# FDX1 ferredoxin 1, Equus caballus

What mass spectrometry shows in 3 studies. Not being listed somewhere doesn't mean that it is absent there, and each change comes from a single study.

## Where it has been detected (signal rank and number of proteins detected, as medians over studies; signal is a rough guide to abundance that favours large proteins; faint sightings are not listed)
  left atrium; #1200 of 3100 (3 studies, 1200 to 2700)
  left ventricle; #1800 of 3600 (2 studies, 1000 to 2500)
  right atrium; #1800 of 3900 (2 studies, 1100 to 2600)
  right ventricle; #2800 of 4600 (1 study)